Proteome of a P3 membrane fraction from cultured mouse cortical neurons under APV [1-242 of 1938]

Cortical neurons from E16 C57BL/6 mouse embryos were grown in culture, kept under the NMDA receptor blocker APV as the no-plasticity control and treated with vehicle, then a P3 membrane fraction was isolated for label-free proteomics. This fraction was used to study which proteins associate with membranes during chemically induced long-term potentiation.

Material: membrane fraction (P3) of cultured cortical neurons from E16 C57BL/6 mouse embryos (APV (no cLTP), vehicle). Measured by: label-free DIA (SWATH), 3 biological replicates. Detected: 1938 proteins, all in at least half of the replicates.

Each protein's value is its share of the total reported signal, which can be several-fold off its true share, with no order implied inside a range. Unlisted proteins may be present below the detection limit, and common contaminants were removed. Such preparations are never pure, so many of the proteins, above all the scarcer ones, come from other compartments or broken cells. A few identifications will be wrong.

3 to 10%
Tuba4a (Tubulin alpha-4A chain): usual location: cytoplasm and cytoskeleton; Tubb4b/Tubb5/Tubb2a/… (Tubulin beta-4B chain): usual location: cytoplasm and cytoskeleton.

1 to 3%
Actb/Actg1 (Actin, cytoplasmic 1): usual location: cytoplasm and cytoskeleton; Aldoa (Fructose-bisphosphate aldolase A): usual location: cytoplasm and myofibril; Cltc (Clathrin heavy chain 1): usual location: cytoplasmic vesicle membrane and membrane; Tuba1a (Tubulin alpha-1A chain): usual location: cytoplasm and cytoskeleton; Tubb1/Tubb4b/Tubb5/… (Tubulin beta-1 chain): usual location: cytoplasm and cytoskeleton; Tubb2a/Tubb2b (Tubulin beta-2A chain): usual location: cytoplasm and cytoskeleton.

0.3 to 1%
Atp1a3 (Sodium/potassium-transporting ATPase subunit alpha-3): usual location: cell membrane; Atp1b1 (Sodium/potassium-transporting ATPase subunit beta-1): usual location: cell membrane and apical cell membrane; Atp6v1a (V-type proton ATPase catalytic subunit A): usual location: cytoplasm and cytosol; Atp6v1b2 (V-type proton ATPase subunit B, brain isoform): usual location: apical cell membrane and melanosome; Ckb (Creatine kinase B-type): usual location: cytoplasm and cytosol; Cse1l (Exportin-2): usual location: cytoplasm and nucleus; Dpysl2 (Dihydropyrimidinase-related protein 2): usual location: cytoplasm and cytosol; Eno1 (Alpha-enolase): usual location: cytoplasm and cell membrane; Glul (Glutamine synthetase): usual location: cytoplasm and cytosol; Gpm6b (Neuronal membrane glycoprotein M6-b): usual location: membrane and cell membrane; Gstm1 (Glutathione S-transferase Mu 1): usual location: cytoplasm; H2ac4/H2ac6/H2ac7/… (Histone H2A type 1-B): usual location: nucleus and chromosome; H4c1 (Histone H4): usual location: nucleus and chromosome; Hsp90ab1 (Heat shock protein HSP 90-beta): usual location: cytoplasm and melanosome; Ldhb (L-lactate dehydrogenase B chain): usual location: cytoplasm and mitochondrion; Pkm (Pyruvate kinase PKM): usual location: cytoplasm and nucleus; Prdx2 (Peroxiredoxin-2): usual location: cytoplasm; Psma1 (Proteasome subunit alpha type-1): usual location: cytoplasm and nucleus; Psma2 (Proteasome subunit alpha type-2): usual location: cytoplasm and nucleus; Psmb2 (Proteasome subunit beta type-2): usual location: cytoplasm and nucleus; Rpl4 (Large ribosomal subunit protein uL4): usual location: cytoplasm; Rps10 (Small ribosomal subunit protein eS10): usual location: cytoplasm and nucleus; Rps13 (Small ribosomal subunit protein uS15): usual location: cytoplasm and nucleus; Rps16 (Small ribosomal subunit protein uS9): usual location: cytoplasm and nucleus; Rps18 (Small ribosomal subunit protein uS13): usual location: cytoplasm; Rps2 (Small ribosomal subunit protein uS5): usual location: cytoplasm and nucleus.
Rps4x (Small ribosomal subunit protein eS4): usual location: cytoplasm and nucleus; Rps7 (Small ribosomal subunit protein eS7): usual location: cytoplasm and cytoskeleton; Sfn/Ywhag/Ywhae/… (14-3-3 protein sigma): usual location: cytoplasm and nucleus; Slc1a3 (Excitatory amino acid transporter 1): usual location: cell membrane; Vcp (Transitional endoplasmic reticulum ATPase): usual location: cytoplasm and cytosol; Vim (Vimentin): usual location: cytoplasm and cytoskeleton.

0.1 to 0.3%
Acly (ATP-citrate synthase): usual location: cytoplasm and cytosol; Acot7 (Cytosolic acyl coenzyme A thioester hydrolase): usual location: cytoplasm and cytosol; Actbl2 (Beta-actin-like protein 2): usual location: cytoplasm and cytoskeleton; Actr2 (Actin-related protein 2): usual location: cytoplasm and cytoskeleton; Actr3 (Actin-related protein 3): usual location: cytoplasm and cytoskeleton; Aldh1l1 (Cytosolic 10-formyltetrahydrofolate dehydrogenase): usual location: cytoplasm and cytosol; Aldoc (Fructose-bisphosphate aldolase C); Anxa6 (Annexin A6): usual location: cytoplasm and melanosome; Ap2a1/Ap2a2 (AP-2 complex subunit alpha-1): usual location: cell membrane and membrane; Ap2m1 (AP-2 complex subunit mu): usual location: cell membrane and membrane; Arpc3 (Actin-related protein 2/3 complex subunit 3): usual location: cytoplasm and cytoskeleton; Atp5f1a (ATP synthase F(1) complex subunit alpha, mitochondrial): usual location: mitochondrion and cell membrane; Atp5f1b (ATP synthase F(1) complex catalytic subunit beta, mitochondrial): usual location: mitochondrion; Atp6v0a1 (V-type proton ATPase 116 kDa subunit a 1): usual location: cytoplasmic vesicle and clathrin-coated vesicle membrane; Atp6v0c (V-type proton ATPase 16 kDa proteolipid subunit c): usual location: cytoplasmic vesicle and clathrin-coated vesicle membrane; Atp6v0d1 (V-type proton ATPase subunit d 1): usual location: membrane and lysosome; Banf1 (Barrier-to-autointegration factor): usual location: nucleus and chromosome; Blmh (Bleomycin hydrolase): usual location: cytoplasm and cytoplasmic granule; Camk2a (Calcium/calmodulin-dependent protein kinase type II subunit alpha): usual location: cytoplasm and synapse; Camk2b (Calcium/calmodulin-dependent protein kinase type II subunit beta): usual location: cytoplasm and cytoskeleton; Cand1 (Cullin-associated NEDD8-dissociated protein 1): usual location: cytoplasm and nucleus; Cap1 (Adenylyl cyclase-associated protein 1): usual location: cell membrane.
Cap2 (Adenylyl cyclase-associated protein 2): usual location: cell membrane; Capza2 (F-actin-capping protein subunit alpha-2); Cct2 (T-complex protein 1 subunit beta): usual location: cytoplasm; Cct3 (T-complex protein 1 subunit gamma): usual location: cytoplasm; Cct4 (T-complex protein 1 subunit delta): usual location: cytoplasm and melanosome; Cct5 (T-complex protein 1 subunit epsilon): usual location: cytoplasm and cytoskeleton; Cct8 (T-complex protein 1 subunit theta): usual location: cytoplasm and cytoskeleton; Cfl1 (Cofilin-1): usual location: nucleus and cytoplasm; Cntn1 (Contactin-1): usual location: cell membrane; Dars1 (Aspartate--tRNA ligase, cytoplasmic): usual location: cytoplasm; Dbi (Acyl-CoA-binding protein): usual location: endoplasmic reticulum and Golgi; Dnpep (Aspartyl aminopeptidase): usual location: cytoplasm; Dpysl3 (Dihydropyrimidinase-related protein 3): usual location: cytoplasm and cell projection; Dpysl5 (Dihydropyrimidinase-related protein 5): usual location: cytoplasm; Dync1h1 (Cytoplasmic dynein 1 heavy chain 1): usual location: cytoplasm and cytoskeleton; Eef1a1 (Elongation factor 1-alpha 1): usual location: cytoplasm and nucleus; Eef1d (Elongation factor 1-delta): usual location: nucleus; Eef2 (Elongation factor 2): usual location: cytoplasm and nucleus; Eif3a (Eukaryotic translation initiation factor 3 subunit A): usual location: cytoplasm and cytoskeleton; Eif3e (Eukaryotic translation initiation factor 3 subunit E): usual location: cytoplasm and nucleus; Eif3f (Eukaryotic translation initiation factor 3 subunit F): usual location: cytoplasm; Eif4a2/Eif4a1 (Eukaryotic initiation factor 4A-II).
Eif5a/Eif5a2 (Eukaryotic translation initiation factor 5A-1): usual location: cytoplasm and nucleus; Ephx1 (Epoxide hydrolase 1): usual location: microsome membrane and endoplasmic reticulum; Fabp7 (Fatty acid-binding protein, brain): usual location: cytoplasm; Fasn (Fatty acid synthase): usual location: cytoplasm and melanosome; Ftl1 (Ferritin light chain 1): usual location: cytoplasm and cytoplasmic vesicle; Gapdh (Glyceraldehyde-3-phosphate dehydrogenase): usual location: cytoplasm and cytosol; Gdi2 (Rab GDP dissociation inhibitor beta): usual location: cytoplasm and membrane; Gna13 (Guanine nucleotide-binding protein subunit alpha-13): usual location: membrane and melanosome; Gnao1 (Guanine nucleotide-binding protein G(o) subunit alpha): usual location: cell membrane and membrane; Gpi (Glucose-6-phosphate isomerase): usual location: cytoplasm and secreted; Hnrnpd/Hnrnpdl (Heterogeneous nuclear ribonucleoprotein D0): usual location: nucleus and cytoplasm; Hnrnpk (Heterogeneous nuclear ribonucleoprotein K): usual location: cytoplasm and nucleus; Hsp90aa1 (Heat shock protein HSP 90-alpha): usual location: nucleus and cytoplasm; Hspa8 (Heat shock cognate 71 kDa protein): usual location: cytoplasm and melanosome; Ldha (L-lactate dehydrogenase A chain): usual location: cytoplasm; Map1b (Microtubule-associated protein 1B): usual location: cytoplasm and cytoskeleton; Map1lc3a (Microtubule-associated protein 1 light chain 3 alpha): usual location: endomembrane system and cytoplasmic vesicle; Map2 (Microtubule-associated protein 2): usual location: cytoplasm and cytoskeleton; Mdh1 (Malate dehydrogenase, cytoplasmic): usual location: cytoplasm and cytosol; Mdh2 (Malate dehydrogenase, mitochondrial): usual location: mitochondrion; Mthfd1 (C-1-tetrahydrofolate synthase, cytoplasmic): usual location: cytoplasm; Myh10 (Myosin-10): usual location: cell projection and lamellipodium.
Myh9 (Myosin-9): usual location: cytoplasm and cytoskeleton; Myl6 (Myosin light polypeptide 6); Ncam1 (Neural cell adhesion molecule 1): usual location: cell membrane; Ncl (Nucleolin): usual location: nucleus and nucleolus; Npm1 (Nucleophosmin): usual location: nucleus and nucleolus; Nptn (Neuroplastin): usual location: cell membrane and postsynaptic density; Nsf (Vesicle-fusing ATPase): usual location: cytoplasm; Pabpc1 (Polyadenylate-binding protein 1): usual location: cytoplasm and stress granule; Pafah1b2 (Platelet-activating factor acetylhydrolase IB subunit alpha2): usual location: cytoplasm; Pcbp2 (Poly(rC)-binding protein 2): usual location: nucleus and cytoplasm; Pgk1 (Phosphoglycerate kinase 1): usual location: cytoplasm and cytosol; Ppia (Peptidyl-prolyl cis-trans isomerase A): usual location: cytoplasm and secreted; Ppp2cb/Ppp2ca (Serine/threonine-protein phosphatase 2A catalytic subunit beta isoform): usual location: cytoplasm and nucleus; Ppp2r1a (Serine/threonine-protein phosphatase 2A 65 kDa regulatory subunit A alpha isoform): usual location: cytoplasm and nucleus; Prdx6 (Peroxiredoxin-6): usual location: cytoplasm and lysosome; Prmt5 (Protein arginine N-methyltransferase 5): usual location: cytoplasm and nucleus; Prps2 (Ribose-phosphate pyrophosphokinase 2); Psma3 (Proteasome subunit alpha type-3): usual location: cytoplasm and nucleus; Psma4 (Proteasome subunit alpha type-4): usual location: cytoplasm and nucleus; Psma5 (Proteasome subunit alpha type-5): usual location: cytoplasm and nucleus; Psma6 (Proteasome subunit alpha type-6): usual location: cytoplasm and nucleus; Psmb1 (Proteasome subunit beta type-1): usual location: cytoplasm and nucleus.
Psmb3 (Proteasome subunit beta type-3): usual location: cytoplasm and nucleus; Psmb5 (Proteasome subunit beta type-5): usual location: cytoplasm and nucleus; Psmc5 (26S proteasome regulatory subunit 8): usual location: cytoplasm and nucleus; Psmc6 (26S proteasome regulatory subunit 10B): usual location: cytoplasm and nucleus; Psmd1 (26S proteasome non-ATPase regulatory subunit 1); Psmd11 (26S proteasome non-ATPase regulatory subunit 11); Psmd2 (26S proteasome non-ATPase regulatory subunit 2); Psmd6 (26S proteasome non-ATPase regulatory subunit 6); Psmd7 (26S proteasome non-ATPase regulatory subunit 7); Psmd8 (26S proteasome non-ATPase regulatory subunit 8); Pygb (Glycogen phosphorylase, brain form); Pygm (Glycogen phosphorylase, muscle form); Rab10 (Ras-related protein Rab-10): usual location: cytoplasmic vesicle membrane and Golgi; Rab7a (Ras-related protein Rab-7a): usual location: cytoplasmic vesicle and phagosome membrane; Rack1 (Small ribosomal subunit protein RACK1): usual location: cell membrane and cytoplasm; Rhoa (Transforming protein RhoA): usual location: cell membrane and cytoplasm; Rpl10l/Rpl10 (Large ribosomal subunit protein uL16-like): usual location: cytoplasm; Rpl12 (Large ribosomal subunit protein uL11): usual location: cytoplasm; Rpl13 (Large ribosomal subunit protein eL13): usual location: cytoplasm; Rpl18a (Large ribosomal subunit protein eL20): usual location: cytoplasm; Rpl23 (Large ribosomal subunit protein uL14): usual location: cytoplasm; Rpl24 (Large ribosomal subunit protein eL24): usual location: cytoplasm.
Rpl27 (Large ribosomal subunit protein eL27): usual location: cytoplasm and cytosol; Rpl30 (Large ribosomal subunit protein eL30): usual location: cytoplasm; Rpl6 (Large ribosomal subunit protein eL6): usual location: cytoplasm and cytosol; Rpl7 (Large ribosomal subunit protein uL30): usual location: cytoplasm; Rpl7a (Large ribosomal subunit protein eL8): usual location: cytoplasm; Rpl9 (Large ribosomal subunit protein uL6): usual location: cytoplasm; Rplp0 (Large ribosomal subunit protein uL10): usual location: nucleus and cytoplasm; Rplp2 (Large ribosomal subunit protein P2); Rps12 (Small ribosomal subunit protein eS12): usual location: nucleus and nucleolus; Rps15a (Small ribosomal subunit protein uS8): usual location: cytoplasm and nucleus; Rps23 (Small ribosomal subunit protein uS12): usual location: cytoplasm and cytosol; Rps3 (Small ribosomal subunit protein uS3): usual location: cytoplasm and nucleus; Rps3a (Small ribosomal subunit protein eS1): usual location: cytoplasm and nucleus; Rps8 (Small ribosomal subunit protein eS8): usual location: cytoplasm and membrane; Rps9 (Small ribosomal subunit protein uS4): usual location: cytoplasm and nucleus; Rpsa (Small ribosomal subunit protein uS2): usual location: cell membrane and cytoplasm; Rtn1 (Reticulon-1): usual location: endoplasmic reticulum and Golgi; Rtn4 (Reticulon-4): usual location: endoplasmic reticulum and cell membrane; Slc25a4 (ADP/ATP translocase 1): usual location: mitochondrion and membrane; Snap91/Picalm (Clathrin coat assembly protein AP180): usual location: cell membrane and membrane; Snrpd3 (Small nuclear ribonucleoprotein Sm D3): usual location: cytoplasm and cytosol; Sptan1 (Spectrin alpha chain, non-erythrocytic 1): usual location: cytoplasm and cytoskeleton.
Sptbn1 (Spectrin beta chain, non-erythrocytic 1): usual location: cytoplasm and cytoskeleton; Stxbp1 (Syntaxin-binding protein 1): usual location: cytoplasm and cytosol; Syn2 (Synapsin-2): usual location: synapse; Tcp1 (T-complex protein 1 subunit alpha): usual location: cytoplasm and cytosol; Thy1 (Thy-1 membrane glycoprotein): usual location: cell membrane; Tkt (Transketolase); Tubb3 (Tubulin beta-3 chain): usual location: cytoplasm and cytoskeleton; Tubb4a (Tubulin beta-4A chain): usual location: cytoplasm and cytoskeleton; Uba1 (Ubiquitin-like modifier-activating enzyme 1): usual location: cytoplasm and mitochondrion; Vdac1 (Non-selective voltage-gated ion channel VDAC1): usual location: mitochondrion and cell membrane; Ywhae (14-3-3 protein epsilon): usual location: nucleus and cytoplasm; Ywhaq (14-3-3 protein theta): usual location: cytoplasm; Ywhaz (14-3-3 protein zeta/delta): usual location: cytoplasm and melanosome.

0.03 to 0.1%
Ap2s1 (AP-2 complex subunit sigma): usual location: cell membrane and membrane; Arpc2 (Actin-related protein 2/3 complex subunit 2): usual location: cytoplasm and cytoskeleton; Arpc4 (Actin-related protein 2/3 complex subunit 4): usual location: cytoplasm and cytoskeleton; Atl1 (Atlastin-1): usual location: endoplasmic reticulum and Golgi; Atp6v1h (V-type proton ATPase subunit H): usual location: cytoplasmic vesicle and clathrin-coated vesicle membrane; Calr (Calreticulin): usual location: endoplasmic reticulum and cytoplasm; Canx (Calnexin): usual location: endoplasmic reticulum and mitochondrion; Cct6a (T-complex protein 1 subunit zeta): usual location: cytoplasm; Cct7 (T-complex protein 1 subunit eta): usual location: cytoplasm; Copg2/Copg1 (Coatomer subunit gamma-2): usual location: cytoplasm and cytosol; Crmp1 (Dihydropyrimidinase-related protein 1): usual location: cytoplasm and cytoskeleton; Cttn (Src substrate cortactin): usual location: cytoplasm and cytoskeleton; Dctn2 (Dynactin subunit 2): usual location: cytoplasm and cytoskeleton; Dhrs1 (Dehydrogenase/reductase SDR family member 1): usual location: endoplasmic reticulum; Dynll1/Dynll2 (Dynein light chain 1, cytoplasmic): usual location: cytoplasm and cytoskeleton; Eef1b (Elongation factor 1-beta); Eef1g (Elongation factor 1-gamma); Fam120c (Constitutive coactivator of PPAR-gamma-like protein 2); Fth1 (Ferritin heavy chain): usual location: cytoplasm and cytoplasmic vesicle; Ganab (Neutral alpha-glucosidase AB): usual location: endoplasmic reticulum and Golgi; Glb1 (Beta-galactosidase): usual location: lysosome; Glud1 (Glutamate dehydrogenase 1, mitochondrial): usual location: mitochondrion and endoplasmic reticulum; H2bc7/H2bc14/H2bc3/… (Histone H2B type 1-F/J/L): usual location: nucleus and chromosome; Hnrnpu (Heterogeneous nuclear ribonucleoprotein U): usual location: nucleus and chromosome; Hsp90b1 (Endoplasmin): usual location: endoplasmic reticulum and sarcoplasmic reticulum lumen; Hspa4 (Heat shock 70 kDa protein 4): usual location: cytoplasm; Hspd1 (60 kDa heat shock protein, mitochondrial): usual location: mitochondrion.
Itgb1 (Integrin beta-1): usual location: cell membrane and cell projection; Lrrc59 (Leucine-rich repeat-containing protein 59): usual location: microsome membrane and endoplasmic reticulum; Mif (Macrophage migration inhibitory factor): usual location: secreted and cytoplasm; Napg (Gamma-soluble NSF attachment protein): usual location: membrane and Golgi; Nars1 (Asparagine--tRNA ligase, cytoplasmic): usual location: cytoplasm; Pa2g4 (Proliferation-associated protein 2G4): usual location: cytoplasm and nucleus; Ppib (Peptidyl-prolyl cis-trans isomerase B): usual location: endoplasmic reticulum and melanosome; Prdx1 (Peroxiredoxin-1): usual location: cytoplasm; Prkacb (cAMP-dependent protein kinase catalytic subunit beta): usual location: cytoplasm and cell membrane; Psmc2 (26S proteasome regulatory subunit 7): usual location: cytoplasm; Psmc3 (26S proteasome regulatory subunit 6A): usual location: cytoplasm and nucleus; Psmd3 (26S proteasome non-ATPase regulatory subunit 3); Rala (Ras-related protein Ral-A): usual location: cell membrane and cleavage furrow; Rap1b (Ras-related protein Rap-1b): usual location: cell membrane and cytoplasm; Rpl10a (Large ribosomal subunit protein uL1): usual location: cytoplasm; Rpl14 (Large ribosomal subunit protein eL14): usual location: cytoplasm; Rpl18 (Large ribosomal subunit protein eL18): usual location: cytoplasm and cytosol; Rpl21 (Large ribosomal subunit protein eL21): usual location: cytoplasm and cytosol; Rpl8 (Large ribosomal subunit protein uL2): usual location: cytoplasm; Rplp1 (Large ribosomal subunit protein P1); Rps11 (Small ribosomal subunit protein uS17): usual location: cytoplasm and nucleus; Rps6 (Small ribosomal subunit protein eS6): usual location: cytoplasm and nucleus; Septin7 (Septin-7): usual location: cytoplasm and chromosome; Serbp1 (SERPINE1 mRNA-binding protein 1): usual location: cytoplasm and nucleus; Slc38a3 (Sodium-coupled neutral amino acid transporter 3): usual location: cell membrane and basolateral cell membrane; Slc3a2 (Amino acid transporter heavy chain SLC3A2): usual location: apical cell membrane and cell membrane; Snrpe (Small nuclear ribonucleoprotein E): usual location: cytoplasm and cytosol.
Syt1 (Synaptotagmin-1): usual location: cytoplasmic vesicle and secretory vesicle membrane; Tpp2 (Tripeptidyl-peptidase 2): usual location: cytoplasm and nucleus; Txnl1 (Thioredoxin-like protein 1): usual location: cytoplasm and nucleus.

Alongside membrane proteins such as clathrin heavy chain, Na+/K+-ATPase subunits and V-type ATPase, the fraction holds abundant tubulins, histones, ribosomal and proteasome subunits, so it is a crude membrane preparation rather than purified plasma membrane. Glutamine synthetase, vimentin and SLC1A3 point to astrocytes in the culture.